# Mus musculus Tor2a, Torsin-2A

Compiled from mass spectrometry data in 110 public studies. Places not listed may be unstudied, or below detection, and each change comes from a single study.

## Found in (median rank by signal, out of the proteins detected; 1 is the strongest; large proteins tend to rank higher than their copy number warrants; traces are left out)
• MIN6 cells	rank 1300 of 5600 (2 studies, 670 to 2000)
• spinal cord stem cell cultures	rank 1900 of 7700 (1 study)
• small cell lung cancer cells	rank 1900 of 5700 (1 study)
• GT1-7 cells	rank 2300 of 4200 (1 study)
• Y1 cells	rank 2100 of 3400 (1 study)
• liver-recruited macrophages	rank 2600 of 4600 (1 study)
• LM3 cells	rank 2900 of 5800 (1 study)
• CLU177 cells	rank 2500 of 4100 (1 study)
• J774A.1 cells	rank 3100 of 5900 (1 study)
• pancreatic epithelial cells	rank 3000 of 5400 (1 study)
• mIMCD-3 cells	rank 2800 of 4700 (1 study)
• oocytes	rank 2500 of 3700 (1 study)
• IMG microglial cells	rank 3700 of 7700 (2 studies, 3500 to 3900)
• immortalized bone marrow-derived macrophages	rank 3300 of 5700 (2 studies, 2500 to 4000)
• BV-2 cells	rank 3500 of 6200 (3 studies, 2300 to 3700)
• primary myoblasts	rank 3400 of 6000 (1 study)
• naive CD4+ T cells	rank 3000 of 4500 (1 study)
• gonadal adipose tissue	rank 3600 of 6400 (1 study)
• spinal cord macrophages	rank 4200 of 8400 (1 study)
• embryonic stem cells	rank 3500 of 5800 (4 studies, 1700 to 4300)
• colon epithelial cells	rank 3100 of 4700 (1 study)
• liver	rank 3700 of 6400 (14 studies, middle half 3300 to 4500)
• CD4+ T cells	rank 3600 of 5900 (2 studies, 3500 to 3600)
• microglia	rank 3900 of 7000 (5 studies, 1000 to 4300)
• neural progenitor cells	rank 3800 of 6300 (1 study)
• pancreatic islets	rank 4400 of 8400 (3 studies, 3500 to 4800)
• cultured microglia	rank 4000 of 7000 (1 study)
• bEnd.3 cells	rank 3500 of 5300 (2 studies, 3200 to 3800)
• embryonic fibroblasts	rank 4100 of 6800 (9 studies, middle half 3200 to 4800)
• LLC cells	rank 3700 of 5500 (1 study)
• adipose tissue	rank 4000 of 6500 (1 study)
• ovary	rank 3800 of 5900 (1 study)
• subcutaneous white adipose tissue	rank 4300 of 7100 (2 studies, 4200 to 4300)
• CD8+ T cells	rank 4200 of 6900 (5 studies, 3500 to 4800)
• CGR8 cells	rank 3900 of 6000 (1 study)
• gonadal white adipocytes	rank 4500 of 7600 (1 study)
• hippocampal neurons	rank 4600 of 8000 (1 study)
• hepatocytes	rank 4500 of 7100 (2 studies, 4000 to 5000)
• Th2 cells	rank 4500 of 7200 (1 study)
• lung	rank 4500 of 7100 (2 studies, 4100 to 4900)
• γδT17 cells	rank 4200 of 6100 (1 study)
• cytotoxic T cells	rank 4500 of 6800 (2 studies, 4300 to 4600)
• T cells	rank 4700 of 7400 (1 study)
• Hepa 1-6 cells	rank 4900 of 7800 (1 study)
• peritoneal macrophages	rank 4600 of 6800 (1 study)
• large intestine	rank 4900 of 7300 (1 study)
• Neuro-2a cells	rank 4900 of 7200 (2 studies, 4700 to 5000)
• lung fibroblasts	rank 4800 of 7100 (1 study)
• pancreatic cancer cells	rank 4800 of 7100 (1 study)
• hepatoma cells	rank 5300 of 8600 (1 study)
• stomach	rank 5100 of 7700 (1 study)
• spleen	rank 5500 of 8700 (2 studies, 5500 to 5600)
• intestinal epithelial cells	rank 5100 of 7300 (1 study)
• podocytes	rank 5100 of 7400 (1 study)
• pancreas	rank 5500 of 7900 (1 study)
• primary neurons	rank 6100 of 9200 (1 study)
• visceral adipose tissue	rank 6000 of 8700 (1 study)
• subcutaneous adipose tissue	rank 6100 of 8700 (1 study)
• glomeruli	rank 6600 of 9700 (1 study)

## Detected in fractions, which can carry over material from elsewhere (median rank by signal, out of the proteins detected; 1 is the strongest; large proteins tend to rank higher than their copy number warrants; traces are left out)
• bone marrow, membranes	rank 2000 of 8900 (1 study)

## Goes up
• splenic CD23+ B cells from mice, purified and stimulated in vitro | TLR9 ligand added vs none, in wild-type B cells stimulated with anti-IgM and anti-CD40 | 1.4x (n=4)
• splenic CD23+ B cells from mice, purified and stimulated in vitro | TLR9 ligand added vs none, in Rock1 knockout B cells stimulated with anti-IgM and anti-CD40 | 1.3x (n=4)
• primary CD4+ T cells from mice transduced with an empty vector | CD3/CD28 activation for 48 h vs non-stimulated, empty vector | 2.1x (n=4)
• cultured mouse cells with wild-type ZNG1 | Beng50 vs untreated, wild-type cells | 2.2x (n=4)
• mouse embryonic fibroblasts and early iPSC colonies during reprogramming with Yamanaka factors | CYLD-deficient vs wild-type, day 3 of reprogramming | 1.6x (n=3)
• mouse embryonic fibroblasts and early iPSC colonies during reprogramming with Yamanaka factors | CYLD-deficient vs wild-type, day 4 of reprogramming | 2x (n=3)
• immortalized mouse embryonic fibroblasts | Clpp knockout vs control, both with non-targeting siRNA | 1.6x (n=3)
• kidney of male mice | ischemia-reperfusion injury vs sham, both on methionine-deprived diet | quantified only in IRI Met-deprived (n=3)
• kidney of mice with hepatocyte-specific Uox deletion and control mice | liver-specific Uox knockout vs control | 1.5x (n=6)
• liver of female Lal-/- (lysosomal acid lipase-deficient) mice | lanifibranor (30 mg/kg, 21 days) vs vehicle | 2x (n=4)
• cytoplasmic fraction of livers from 3-month-old C57BL/6 mice | hepatocyte-specific Atg7 knockout vs control | 7.7x
• cytoplasmic fraction of livers from 3-month-old C57BL/6 mice | hepatocyte Atg7 knockout with p62 S351A vs control | 6.2x
• cytoplasmic fraction of livers from 3-month-old C57BL/6 mice | hepatocyte Atg7 knockout with p62 T352A vs control | 3.7x
• mouse embryonic fibroblast (MEF) cells | osmotic stress (sucrose 450 mosm/L, 24 h) vs control medium, both mock transfected | quantified only in mock osmotic (n=5)
• sorted male germ cells from mouse testis | early diplotene vs late pachytene spermatocytes | 2.9x (n=3)

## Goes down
• secreted proteins in concentrated culture supernatant of mouse 9091 pancreatic cancer cells | trametinib plus nintedanib (3 days) vs untreated | quantified only in 9091 control (n=3)
• secreted proteins in concentrated culture supernatant of mouse 9091 pancreatic cancer cells | trametinib plus nintedanib (7 days) vs untreated | quantified only in 9091 control (n=3)
• B cells purified from lymph nodes of adult C57BL/6 mice | anti-CD40 (40 h) vs naive | 2.2x (n=3)
• interscapular brown adipose tissue of mice | high-fat diet vs normal chow diet | 1.6x (n=4)
• brown adipose tissue of mice | Emc3 knockout vs floxed control | 2.1x (n=3)
• cultured mouse cells with mutant ZNG1 vs cultured mouse cells with wild-type ZNG1 | ZNG1 mutant vs wild type, both with Beng50 | 1.9x (n=4)
• Hoxb8-immortalized myeloid progenitors from C57BL/6 mice differentiated into macrophages in culture | CCDC134 knockout vs control sgRen | 1.7x (n=4)
• allograft tumors of mouse melanoma cells grown in C57BL/6 mice | Ndufs4 knockout vs non-targeting control | 1.4x (n=4)
• visceral white adipose tissue of adult male C57BL/6 mice | high-fat diet vs control diet | 1.8x (n=6)